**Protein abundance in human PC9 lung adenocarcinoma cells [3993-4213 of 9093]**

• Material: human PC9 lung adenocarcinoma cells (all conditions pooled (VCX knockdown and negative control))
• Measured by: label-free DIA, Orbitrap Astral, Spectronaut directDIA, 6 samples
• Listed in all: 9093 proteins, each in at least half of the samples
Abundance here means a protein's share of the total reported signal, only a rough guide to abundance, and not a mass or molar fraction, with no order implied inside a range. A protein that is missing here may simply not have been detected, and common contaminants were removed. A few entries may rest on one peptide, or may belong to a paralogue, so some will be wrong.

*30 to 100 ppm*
• CTD small phosphatase-like protein 2 (100815975)
• numb-like protein (10863899)
• phosphoglycolate phosphatase (108796653)
• transcription factor E2F6 isoform 1 (109637795)
• mediator of RNA polymerase II transcription subunit 12 (110347429)
• UPF0554 protein C2orf43 (11345458)
• steroid receptor RNA activator 1 isoform 1 (113951734)
• suppressor of tumorigenicity 14 protein (11415040)
• mitogen-activated protein kinase kinase kinase 14 (115298645)
• UPF0428 protein CXorf56 isoform 1 (11545813)
• protein FAM83D (116235448)
• apolipoprotein O-like precursor (116812610)
• bcl-2-associated transcription factor 1 isoform 2 (117938251)
• heat shock protein beta-11 (118343647)
• lysosomal alpha-glucosidase preproprotein (119393895)
• ras GTPase-activating protein 1 isoform 2 (12545406)
• phosducin-like protein 3 (13129044)
• NEDD4 family-interacting protein 1 (13386480)
• SWI/SNF-related matrix-associated actin-dependent regulator of chromatin subfamily D member 1 isoform a (133908629)
• rho GTPase-activating protein 29 (134304853)
• glucocorticoid modulatory element-binding protein 1 isoform 2 (13435375)
• probable ATP-dependent RNA helicase DDX10 (13514831)
• allograft inflammatory factor 1-like isoform 1 (13899241)
• beta-1,4-galactosyltransferase 1 (13929462)
• transmembrane protein 126A isoform 1 (14150017)
• coiled-coil-helix-coiled-coil-helix domain-containing protein 6, mitochondrial (14150134)
• probable ubiquitin carboxyl-terminal hydrolase FAF-X isoform 3 (145309309)
• ZW10 interactor isoform a (14602429)
• Golgi pH regulator A isoform 1 (148228819)
• epidermal growth factor receptor kinase substrate 8-like protein 1 isoform a (148539853)
• acetyl-CoA acetyltransferase, cytosolic (148539872)
• alpha-1,3/1,6-mannosyltransferase ALG2 (14861836)
• E3 ubiquitin-protein ligase RNF169 (148839382)
• male-specific lethal 1 homolog (149944433)
• ribonuclease P protein subunit p20 (153791431)
• arginine/serine-rich protein PNISR (154146223)
• transmembrane protein 192 (154240704)
• uncharacterized protein C15orf52 (155029552)
• CCA tRNA nucleotidyltransferase 1, mitochondrial (155030240)
• membralin isoform 2 (15529970)
• FAD-dependent oxidoreductase domain-containing protein 2 precursor (156139141)
• COMM domain-containing protein 9 isoform 1 (156416005)
• small VCP/p97-interacting protein (156713421)
• sorting nexin-18 isoform a (157057545)
• phosphatidylinositol 4-phosphate 3-kinase C2 domain-containing subunit alpha (157671929)
• bromodomain and WD repeat-containing protein 1 isoform B (16445438)
• thymidine kinase, cytosolic (164698438)
• endoglin isoform 1 precursor (168693647)
• phosphorylase b kinase regulatory subunit alpha, skeletal muscle isoform isoform 1 (169881273)
• ataxin-2 (171543895)
• complement C4-B preproprotein (178557739)
• vacuolar protein sorting-associated protein 16 homolog isoform 1 (17978479)
• choline transporter-like protein 1 (18034692)
• oxysterol-binding protein-related protein 8 isoform a (18079218)
• rab-like protein 6 isoform 1 (186700623)
• prolyl 3-hydroxylase 1 isoform 1 precursor (186928835)
• arf-GAP with coiled-coil, ANK repeat and PH domain-containing protein 2 (187608516)
• zinc transporter ZIP10 precursor (187936949)
• nucleolysin TIA-1 isoform p40 isoform 2 (188219591)
• N-myc-interactor (188219599)
• signal transducing adapter molecule 2 (188219625)
• cell division cycle-associated 7-like protein isoform 2 (188497635)
• protein CIP2A (190194355)
• SHC SH2 domain-binding protein 1 (190358504)
• ubiquitin carboxyl-terminal hydrolase 8 (190684694)
• ralBP1-associated Eps domain-containing protein 1 isoform a (190886435)
• ubiquitin-conjugating enzyme E2 O (192449449)
• MAP/microtubule affinity-regulating kinase 3 isoform a (193083125)
• transmembrane protein 194A isoform a (195972881)
• cip1-interacting zinc finger protein isoform 1 (196115147)
• ubiquitin-protein ligase E3A isoform 3 (19718764)
• pyrroline-5-carboxylate reductase 3 (198041662)
• endoplasmic reticulum lectin 1 isoform 1 precursor (20070264)
• pre-mRNA 3'-end-processing factor FIP1 isoform 3 (201023341)
• glycogenin-1 isoform 1 (20127457)
• melanoma-associated antigen G1 (20162572)
• transcription initiation factor TFIID subunit 12 (206725450)
• protein NDRG1 isoform 1 (207028748)
• ganglioside-induced differentiation-associated protein 2 isoform b (207450721)
• transcription elongation factor B polypeptide 3 (208022641)
• zinc finger protein 384 isoform d (209180475)
• disheveled-associated activator of morphogenesis 1 isoform 1 (21071077)
• mitogen-activated protein kinase 9 isoform alpha2 (21237736)
• smad nuclear-interacting protein 1 (21314720)
• toll-interacting protein (21361619)
• zinc finger matrin-type protein 2 (21389511)
• myelin protein zero-like protein 2 precursor (21536337)
• probable hydrolase PNKD isoform 2 (21703352)
• phosphatidate cytidylyltransferase 1 (22035624)
• regulatory-associated protein of mTOR isoform 1 (22094987)
• urokinase-type plasminogen activator isoform 2 (222537759)
• ubiquitin-associated protein 2 (22325364)
• tudor domain-containing protein 3 isoform 1 (225703106)
• disco-interacting protein 2 homolog A isoform g (225735629)
• short coiled-coil protein isoform 1 (226528280)
• ADP-ribosylation factor-like protein 6-interacting protein 6 (22749091)
• DNA-directed RNA polymerases I and III subunit RPAC2 isoform 2 (22749407)
• casein kinase I isoform epsilon (23199991)
• zinc finger MYND domain-containing protein 11 isoform a (238814385)
• dedicator of cytokinesis protein 9 isoform a (24308029)
• GTP-binding protein 5 (24308117)
• costars family protein ABRACL (24308273)
• fatty acyl-CoA reductase 1 (24308324)
• WD repeat-containing protein 92 isoform 1 (24308444)
• ATPase family AAA domain-containing protein 2 (24497618)
• WD repeat-containing protein 46 isoform 1 (256773176)
• E3 ubiquitin-protein ligase RAD18 (256818821)
• 6-phosphofructokinase, muscle type isoform 1 (266453619)
• ATP synthase subunit s-like protein isoform 1 (268830752)
• tetraspanin-3 isoform 3 (270483821)
• pre-mRNA-splicing factor SLU7 (27477111)
• huntingtin-interacting protein K isoform 1 (27734984)
• zinc finger CCCH domain-containing protein 7B (27881484)
• box C/D snoRNA protein 1 isoform 1 (282165823)
• serine/threonine-protein phosphatase 4 regulatory subunit 2 (28372531)
• leucine-rich repeat-containing protein 16A isoform 2 (291190783)
• mRNA-decapping enzyme 1A (291327466)
• transmembrane protein 184B isoform a (303519415)
• cysteine protease ATG4B isoform b (30410798)
• L-xylulose reductase isoform 2 (304571975)
• aprataxin isoform e (305410829)
• cullin-2 isoform c (311771637)
• alpha-1,6-mannosylglycoprotein 6-beta-N-acetylglucosaminyltransferase B isoform 3 (312596905)
• calcium-transporting ATPase type 2C member 1 isoform 1f (312836773)
• zinc finger MIZ domain-containing protein 1 (31543543)
• transcription factor 20 isoform 1 (31652244)
• alcohol dehydrogenase (320202988)
• activating signal cointegrator 1 (32189376)
• pyruvate kinase isozymes M1/M2 isoform c (332164775)
• citron Rho-interacting kinase isoform 1 (332801082)
• UDP-glucuronosyltransferase 2A2 (333609245)
• guanine deaminase isoform a (335335014)
• E3 ubiquitin-protein ligase MARCH6 isoform 1 (33589846)
• DNA-directed RNA polymerase III subunit RPC6 (33598952)
• NTF2-related export protein 2 isoform 2 (336176110)
• myelin expression factor 2 (33620747)
• elongator complex protein 2 isoform 1 (338968885)
• protein virilizer homolog isoform 1 (33946282)
• GDP-fucose protein O-fucosyltransferase 2 isoform C precursor (34147487)
• AMP deaminase 2 isoform 2 (34147621)
• endothelial protein C receptor precursor (34335272)
• LETM1 domain-containing protein 1 isoform 3 (344030197)
• clusterin preproprotein (355594753)
• agmatinase, mitochondrial precursor (37537722)
• ADP-ribose pyrophosphatase, mitochondrial isoform b (37594457)
• receptor-binding cancer antigen expressed on SiSo cells precursor (37694065)
• borealin (379056369)
• mediator of RNA polymerase II transcription subunit 16 (38146094)
• ribonuclease H2 subunit C (38176285)
• activating transcription factor 7-interacting protein 1 (38261962)
• UPF0687 protein C20orf27 isoform 2 (385862238)
• DNA helicase INO80 (38708321)
• NEDD4-like E3 ubiquitin-protein ligase WWP2 isoform WWP2-FL (394581983)
• rho GTPase-activating protein 18 (39932589)
• NADH dehydrogenase [ubiquinone] 1 alpha subcomplex assembly factor 5 isoform 1 (40018642)
• metal transporter CNNM2 isoform 1 (40068053)
• peroxisomal membrane protein 11B-like isoform 1 (410171320)
• rho-associated protein kinase 2 (41872583)
• migration and invasion enhancer 1 (42822891)
• RAC-beta serine/threonine-protein kinase isoform 1 (4502023)
• bcl-2 homologous antagonist/killer (4502363)
• ensconsin isoform 3 (4505101)
• origin recognition complex subunit 5 isoform 1 (4505525)
• phosphoribosyl pyrophosphate synthase-associated protein 2 isoform 1 (4506133)
• cell cycle checkpoint protein RAD1 (4506385)
• paraplegin isoform 1 precursor (4507173)
• signal transducing adapter molecule 1 (4507249)
• thrombomodulin precursor (4507483)
• transcriptional repressor protein YY1 (4507955)
• alpha-N-acetylgalactosaminidase precursor (4557781)
• serglycin precursor (45935371)
• epithelial splicing regulatory protein 2 (45935393)
• sideroflexin-4 (47458811)
• pituitary tumor-transforming gene 1 protein-interacting protein precursor (4757886)
• G2/mitotic-specific cyclin-B2 (4757930)
• cyclin-dependent kinase 2-associated protein 1 isoform 1 (4758188)
• ubiquitin/ISG15-conjugating enzyme E2 L6 isoform 1 (4759282)
• serine/threonine-protein kinase mTOR (4826730)
• chromatin assembly factor 1 subunit B (4885105)
• runt-related transcription factor 1 isoform AML1b (49574546)
• microtubule-associated protein 1S (50428935)
• translin-associated protein X (5174731)
• ubiquitin carboxyl-terminal hydrolase 48 isoform a (52630449)
• regulator of G-protein signaling 10 isoform a (52694755)
• gamma-tubulin complex component 3 (5453660)
• phospholipid transfer protein isoform a precursor (5453914)
• DNA-directed RNA polymerase II subunit RPB9 (5453930)
• atrophin-1 (55750053)
• ubiquitin carboxyl-terminal hydrolase 3 isoform 1 (55770886)
• protein SSXT isoform 2 (56117844)
• HBS1-like protein isoform 1 (5729864)
• protein odr-4 homolog isoform 1 (57527756)
• transmembrane emp24 domain-containing protein 1 precursor (5803040)
• ralA-binding protein 1 (5803145)
• metalloreductase STEAP3 isoform b (59853425)
• deoxycytidylate deaminase isoform b (61742819)
• hydroxymethylglutaryl-CoA lyase, mitochondrial isoform 1 precursor (62198232)
• FLYWCH-type zinc finger-containing protein 1 isoform a (62953134)
• complement C1r subcomponent precursor (66347875)
• nuclear receptor-binding protein (7019333)
• E3 ubiquitin-protein ligase TRIM33 isoform alpha (74027249)
• polyadenylate-binding protein-interacting protein 2 (75677355)
• tumor necrosis factor receptor superfamily member 21 precursor (7657039)
• heat shock protein beta-8 (7657146)
• mitochondrial ornithine transporter 1 (7657585)
• integrator complex subunit 7 isoform 1 (7661566)
• proteasome maturation protein (7705429)
• TP53-regulated inhibitor of apoptosis 1 (7705467)
• dynactin subunit 4 isoform b (7705893)
• adenylate kinase isoenzyme 6 isoform b (7706212)
• uncharacterized protein C9orf78 (7706557)
• trafficking protein particle complex subunit 4 (7706667)
• transcription factor BTF3 isoform A (83641885)
• RING finger protein 114 (8923898)
• striatin-4 isoform 1 (89886477)
• complex III assembly factor LYRM7 (91176333)
• protein FAM114A2 (93102375)
• transmembrane protein 164 isoform b (93277068)
• type-1 angiotensin II receptor-associated protein isoform a (93588500)
• BTB/POZ domain-containing protein KCTD5 (9506651)
• protein S100-A4 (9845516)